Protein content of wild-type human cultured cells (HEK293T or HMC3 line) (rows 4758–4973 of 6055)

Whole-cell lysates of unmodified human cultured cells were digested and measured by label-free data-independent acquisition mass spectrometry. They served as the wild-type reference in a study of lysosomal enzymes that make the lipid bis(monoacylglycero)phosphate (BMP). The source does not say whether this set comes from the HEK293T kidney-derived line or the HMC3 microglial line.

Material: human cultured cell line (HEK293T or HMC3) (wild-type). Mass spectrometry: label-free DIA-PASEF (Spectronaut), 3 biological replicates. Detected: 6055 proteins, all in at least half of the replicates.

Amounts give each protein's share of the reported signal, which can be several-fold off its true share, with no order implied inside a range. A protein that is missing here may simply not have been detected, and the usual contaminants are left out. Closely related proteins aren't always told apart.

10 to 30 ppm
ACD (Adrenocortical dysplasia protein homolog) [Q96AP0]
ACY1 (Aminoacylase-1) [Q03154]
ADAM9 (Disintegrin and metalloproteinase domain-containing protein 9) [Q13443]
AGTPBP1 (Cytosolic carboxypeptidase 1) [Q9UPW5]
ALKBH1 (Nucleic acid dioxygenase ALKBH1) [Q13686]
ANKRD40 (Ankyrin repeat domain-containing protein 40) [Q6AI12]
ANKS1A (Ankyrin repeat and SAM domain-containing protein 1A) [Q92625]
AP5B1 (AP-5 complex subunit beta-1) [Q2VPB7]
ARHGAP18 (Rho GTPase-activating protein 18) [Q8N392]
ARHGAP8 (Rho GTPase-activating protein 8) [P85298]
ARID3A (AT-rich interactive domain-containing protein 3A) [Q99856]
ARL10 (ADP-ribosylation factor-like protein 10) [Q8N8L6]
ARL6IP6 (ADP-ribosylation factor-like protein 6-interacting protein 6) [Q8N6S5]
ARMC9 (LisH domain-containing protein ARMC9) [Q7Z3E5]
ARMCX5 (Armadillo repeat-containing X-linked protein 5) [Q6P1M9]
ARVCF (Splicing regulator ARVCF) [O00192]
ATG5 (Autophagy protein 5) [Q9H1Y0]
ATRIP (ATR-interacting protein) [Q8WXE1]
BAG4 (BAG family molecular chaperone regulator 4) [O95429]
BOLA3 (BolA-like protein 3) [Q53S33]
BORCS6 (BLOC-1-related complex subunit 6) [Q96GS4]
BRPF1 (Peregrin) [P55201]
BRSK2 (Serine/threonine-protein kinase BRSK2) [Q8IWQ3]
BUD13 (BUD13 homolog) [Q9BRD0]
C11orf54 (Ester hydrolase C11orf54) [Q9H0W9]
C5orf24 (UPF0461 protein C5orf24) [Q7Z6I8]
C6orf47 (Uncharacterized protein C6orf47) [O95873]
CAMSAP2 (Calmodulin-regulated spectrin-associated protein 2) [Q08AD1]
CASTOR2 (Cytosolic arginine sensor for mTORC1 subunit 2) [A6NHX0]
CDC7 (Cell division cycle 7-related protein kinase) [O00311]
CENPC (Centromere protein C) [Q03188]
CENPU (Centromere protein U) [Q71F23]
CEP44 (Centrosomal protein of 44 kDa) [Q9C0F1]
CHCHD7 (Coiled-coil-helix-coiled-coil-helix domain-containing protein 7) [Q9BUK0]
CHM (Rab proteins geranylgeranyltransferase component A 1) [P24386]
CHML (Rab proteins geranylgeranyltransferase component A 2) [P26374]
CHUK (Inhibitor of nuclear factor kappa-B kinase subunit alpha) [O15111]
CNOT8 (CCR4-NOT transcription complex subunit 8) [Q9UFF9]
COMMD7 (COMM domain-containing protein 7) [Q86VX2]
COPRS (Coordinator of PRMT5 and differentiation stimulator) [Q9NQ92]
CWF19L2 (CWF19-like protein 2) [Q2TBE0]
CYSTM1 (Cysteine-rich and transmembrane domain-containing protein 1) [Q9H1C7]
DHRS4 (Dehydrogenase/reductase SDR family member 4) [Q9BTZ2]
DNAJC16 (DnaJ homolog subfamily C member 16) [Q9Y2G8]
DNMT3A (DNA (cytosine-5)-methyltransferase 3A) [Q9Y6K1]
DOCK1 (Dedicator of cytokinesis protein 1) [Q14185]
DOLPP1 (Dolichyldiphosphatase 1) [Q86YN1]
DUS2 (tRNA-dihydrouridine(20) synthase [NAD(P)+]-like) [Q9NX74]
E2F4 (Transcription factor E2F4) [Q16254]
EDARADD (Ectodysplasin-A receptor-associated adapter protein) [Q8WWZ3]
EHBP1 (EH domain-binding protein 1) [Q8NDI1]
EP400 (E1A-binding protein p400) [Q96L91]
EPHB4 (Ephrin type-B receptor 4) [P54760]
ERI1 (3'-5' exoribonuclease 1) [Q8IV48]
ERLEC1 (Endoplasmic reticulum lectin 1) [Q96DZ1]
F8A1 (40-kDa huntingtin-associated protein) [P23610]
FAM177A1 (Protein FAM177A1) [Q8N128]
FAM3C (Protein FAM3C) [Q92520]
FAM83D (Protein FAM83D) [Q9H4H8]
FARS2 (Phenylalanine--tRNA ligase, mitochondrial) [O95363]
FASTKD5 (FAST kinase domain-containing protein 5, mitochondrial) [Q7L8L6]
FDX2 (Ferredoxin-2, mitochondrial) [Q6P4F2]
FIRRM (FIGNL1-interacting regulator of recombination and mitosis) [Q9NSG2]
FLVCR1 (Choline/ethanolamine transporter FLVCR1) [Q9Y5Y0]
FOXRED2 (FAD-dependent oxidoreductase domain-containing protein 2) [Q8IWF2]
FPGS (Folylpolyglutamate synthase, mitochondrial) [Q05932]
FYCO1 (FYVE and coiled-coil domain-containing protein 1) [Q9BQS8]
FYN (Tyrosine-protein kinase Fyn) [P06241]
GCC1 (GRIP and coiled-coil domain-containing protein 1) [Q96CN9]
GNAI1 (Guanine nucleotide-binding protein G(i) subunit alpha-1) [P63096]
GOLGA1 (Golgin subfamily A member 1) [Q92805]
GPATCH1 (G patch domain-containing protein 1) [Q9BRR8]
GTPBP8 (GTP-binding protein 8) [Q8N3Z3]
HAUS2 (HAUS augmin-like complex subunit 2) [Q9NVX0]
HERC5 (E3 ISG15--protein ligase HERC5) [Q9UII4]
HIC2 (Hypermethylated in cancer 2 protein) [Q96JB3]
HMGN2 (Non-histone chromosomal protein HMG-17) [P05204]
HSD17B7 (3-keto-steroid reductase/17-beta-hydroxysteroid dehydrogenase 7) [P56937]
IFT22 (Intraflagellar transport protein 22 homolog) [Q9H7X7]
INO80C (INO80 complex subunit C) [Q6PI98]
IRF2BPL (Probable E3 ubiquitin-protein ligase IRF2BPL) [Q9H1B7]
ITPRID2 (Protein ITPRID2) [P28290]
JAK1 (Tyrosine-protein kinase JAK1) [P23458]
KGD4 (Alpha-ketoglutarate dehydrogenase component 4) [P82909]
KHNYN (Protein KHNYN) [O15037]
KLHL7 (Kelch-like protein 7) [Q8IXQ5]
KMT2A (Histone-lysine N-methyltransferase 2A) [Q03164]
KMT2C (Histone-lysine N-methyltransferase 2C) [Q8NEZ4]
LDB1 (LIM domain-binding protein 1) [Q86U70]
LRCH4 (Leucine-rich repeat and calponin homology domain-containing protein 4) [O75427]
LZTR1 (Leucine-zipper-like transcriptional regulator 1) [Q8N653]
MACO1 (Macoilin) [Q8N5G2]
MAD2L2 (Mitotic spindle assembly checkpoint protein MAD2B) [Q9UI95]
MAGI3 (Membrane-associated guanylate kinase, WW and PDZ domain-containing protein 3) [Q5TCQ9]
MAP7D2 (MAP7 domain-containing protein 2) [Q96T17]
MAPK7 (Mitogen-activated protein kinase 7) [Q13164]
MASTL (Serine/threonine-protein kinase greatwall) [Q96GX5]
MCM10 (Protein MCM10 homolog) [Q7L590]
MED17 (Mediator of RNA polymerase II transcription subunit 17) [Q9NVC6]
MED22 (Mediator of RNA polymerase II transcription subunit 22) [Q15528]
MED25 (Mediator of RNA polymerase II transcription subunit 25) [Q71SY5]
MED29 (Mediator of RNA polymerase II transcription subunit 29) [Q9NX70]
MEF2D (Myocyte-specific enhancer factor 2D) [Q14814]
MIDEAS (Mitotic deacetylase-associated SANT domain protein) [Q6PJG2]
MOB3A (MOB kinase activator 3A) [Q96BX8]
MT2A (Metallothionein-2) [P02795]
MTM1 (Myotubularin) [Q13496]
MTX3 (Metaxin-3) [Q5HYI7]
MVB12A (Multivesicular body subunit 12A) [Q96EY5]
NADSYN1 (Glutamine-dependent NAD(+) synthetase) [Q6IA69]
NCOA6 (Nuclear receptor coactivator 6) [Q14686]
NDUFAF5 (Arginine-hydroxylase NDUFAF5, mitochondrial) [Q5TEU4]
NET1 (Neuroepithelial cell-transforming gene 1 protein) [Q7Z628]
NFRKB (Nuclear factor related to kappa-B-binding protein) [Q6P4R8]
NKIRAS2 (NF-kappa-B inhibitor-interacting Ras-like protein 2) [Q9NYR9]
NMNAT1 (Nicotinamide/nicotinic acid mononucleotide adenylyltransferase 1) [Q9HAN9]
NOL12 (Nucleolar protein 12) [Q9UGY1]
NSD3 (Histone-lysine N-methyltransferase NSD3) [Q9BZ95]
OSBPL1A (Oxysterol-binding protein-related protein 1) [Q9BXW6]
PALM2AKAP2 (PALM2-AKAP2 fusion protein) [Q9Y2D5]
PARD3 (Partitioning defective 3 homolog) [Q8TEW0]
PARP2 (Poly [ADP-ribose] polymerase 2) [Q9UGN5]
PBXIP1 (Pre-B-cell leukemia transcription factor-interacting protein 1) [Q96AQ6]
PIBF1 (Progesterone-induced-blocking factor 1) [Q8WXW3]
PIGG (GPI ethanolamine phosphate transferase 2, catalytic subunit) [Q5H8A4]
PIP5K1A (Phosphatidylinositol 4-phosphate 5-kinase type-1 alpha) [Q99755]
PKP2 (Plakophilin-2) [Q99959]
PKP4 (Plakophilin-4) [Q99569]
POLB (DNA polymerase beta) [P06746]
POMP (Proteasome maturation protein) [Q9Y244]
POTEE (POTE ankyrin domain family member E) [Q6S8J3]
PPCDC (Phosphopantothenoylcysteine decarboxylase) [Q96CD2]
PPP2R5C (Serine/threonine-protein phosphatase 2A 56 kDa regulatory subunit gamma isoform) [Q13362]
PPP3CB (Serine/threonine-protein phosphatase 2B catalytic subunit beta isoform) [P16298]
PPP6R2 (Serine/threonine-protein phosphatase 6 regulatory subunit 2) [O75170]
PPT2 (HCG1999928, isoform CRA_a) [A0A0G2JH76]
PRKCZ (Protein kinase C zeta type) [Q05513]
PRR12 (Proline-rich protein 12) [Q9ULL5]
PTPN12 (Tyrosine-protein phosphatase non-receptor type 12) [Q05209]
PURB (Transcriptional regulator protein Pur-beta) [Q96QR8]
PYGO2 (Pygopus homolog 2) [Q9BRQ0]
Q9BT70 (cDNA FLJ60912, highly similar to Vinexin)
RAB12 (Ras-related protein Rab-12) [Q6IQ22]
RABL2A/RABL2B (Rab-like protein 2A) [Q9UBK7]
RARS2 (Probable arginine--tRNA ligase, mitochondrial) [Q5T160]
RBMXL1 (RNA binding motif protein, X-linked-like-1) [Q96E39]
RBP1 (Retinol-binding protein 1) [P09455]
RCCD1 (RCC1 domain-containing protein 1) [A6NED2]
RDH10 (Retinol dehydrogenase 10) [Q8IZV5]
RHOT1 (Mitochondrial Rho GTPase 1) [Q8IXI2]
SAPCD2 (Suppressor APC domain-containing protein 2) [Q86UD0]
SDSL (Serine dehydratase-like) [Q96GA7]
SELENOS (Selenoprotein S) [Q9BQE4]
SETDB1 (Histone-lysine N-methyltransferase SETDB1) [Q15047]
SFXN2 (Sideroflexin-2) [Q96NB2]
SH3BP1 (SH3 domain-binding protein 1) [Q9Y3L3]
SH3D19 (SH3 domain-containing protein 19) [Q5HYK7]
SHCBP1 (SHC SH2-domain binding protein 1, isoform CRA_a) [A8K7Z9]
SKA2 (Spindle and kinetochore-associated protein 2) [Q8WVK7]
SKP2 (S-phase kinase-associated protein 2) [Q13309]
SLC1A4 (Neutral amino acid transporter A) [P43007]
SMAD3 (Mothers against decapentaplegic homolog 3) [P84022]
SMG5 (Nonsense-mediated mRNA decay factor SMG5) [Q9UPR3]
SMG6 (Telomerase-binding protein EST1A) [Q86US8]
SPATS2L (SPATS2-like protein) [Q9NUQ6]
SPG11 (SPG11 vesicle trafficking associated, spatacsin) [A0A804HI84]
SPINDOC (Spindlin interactor and repressor of chromatin-binding protein) [Q9BUA3]
STBD1 (Starch-binding domain-containing protein 1) [O95210]
STX16 (Syntaxin-16) [O14662]
STX6 (Syntaxin-6) [O43752]
SYNJ1 (Synaptojanin-1) [O43426]
TAB2 (TGF-beta-activated kinase 1 and MAP3K7-binding protein 2) [Q9NYJ8]
TAF3 (Transcription initiation factor TFIID subunit 3) [Q5VWG9]
TAF5 (Transcription initiation factor TFIID subunit 5) [Q15542]
TBC1D25 (TBC1 domain family member 25) [Q3MII6]
TBC1D5 (TBC1 domain family, member 5, isoform CRA_a) [A0A024R2H0]
TBC1D7 (TBC1 domain family member 7) [Q9P0N9]
TCF12 (Transcription factor 12) [Q99081]
TIMM22 (Mitochondrial import inner membrane translocase subunit Tim22) [Q9Y584]
TLE4 (Transducin-like enhancer protein 4) [Q04727]
TMEM106B (Transmembrane protein 106B) [Q9NUM4]
TMEM223 (Transmembrane protein 223) [A0PJW6]
TMEM245 (Transmembrane protein 245) [Q9H330]
TNIP1 (TNFAIP3-interacting protein 1) [Q15025]
TPD52L1 (Tumor protein D53) [Q16890]
TRAPPC11 (Trafficking protein particle complex subunit 11) [Q7Z392]
TSEN2 (tRNA-splicing endonuclease subunit Sen2) [Q8NCE0]
TSPAN6 (Tetraspanin-6) [O43657]
TTC33 (Tetratricopeptide repeat protein 33) [Q6PID6]
TTC9C (Tetratricopeptide repeat protein 9C) [Q8N5M4]
TTF1 (Transcription termination factor 1) [Q15361]
TTPAL (Alpha-tocopherol transfer protein-like) [Q9BTX7]
TUBGCP6 (Gamma-tubulin complex component 6) [Q96RT7]
TUT1 (Speckle targeted PIP5K1A-regulated poly(A) polymerase) [Q9H6E5]
TUT7 (Terminal uridylyltransferase 7) [Q5VYS8]
UBE2J2 (Ubiquitin-conjugating enzyme E2 J2) [Q8N2K1]
UBR1 (E3 ubiquitin-protein ligase UBR1) [Q8IWV7]
UGT8 (2-hydroxyacylsphingosine 1-beta-galactosyltransferase) [Q16880]
UPP1 (Uridine phosphorylase 1) [Q16831]
UPRT (Uracil phosphoribosyltransferase homolog) [Q96BW1]
UQCC4 (Ubiquinol-cytochrome c reductase complex assembly factor 4) [Q4G0I0]
URM1 (Ubiquitin-related modifier 1) [Q9BTM9]
USP34 (Ubiquitin carboxyl-terminal hydrolase 34) [Q70CQ2]
UTP23 (rRNA-processing protein UTP23 homolog) [Q9BRU9]
VMA22 (Vacuolar ATPase assembly protein VMA22) [Q96NT0]
VPS13A (Intermembrane lipid transfer protein VPS13A) [Q96RL7]
WBP4 (WW domain-binding protein 4) [O75554]
WDR45B (WD repeat domain phosphoinositide-interacting protein 3) [Q5MNZ6]
WDR91 (WD repeat-containing protein 91) [A4D1P6]
XYLB (Xylulose kinase) [O75191]
ZC3H8 (Zinc finger CCCH domain-containing protein 8) [Q8N5P1]
ZCRB1 (Zinc finger CCHC-type and RNA-binding motif-containing protein 1) [Q8TBF4]
ZFYVE26 (Zinc finger FYVE domain-containing protein 26) [Q68DK2]
ZNF106 (Zinc finger protein 106) [Q9H2Y7]
ZNF609 (Zinc finger protein 609) [O15014]
ZNF830 (Zinc finger protein 830) [Q96NB3]